Daphnia magna Vesicle-associated membrane protein-associated protein A (APZ42_032859)

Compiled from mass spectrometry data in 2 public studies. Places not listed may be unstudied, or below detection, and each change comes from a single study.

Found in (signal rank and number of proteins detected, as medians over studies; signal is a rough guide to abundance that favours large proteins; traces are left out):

whole body; rank 400 of 4400 (1 study)
gut; rank 610 of 5000 (1 study)
whole organism; rank 650 of 2300 (1 study)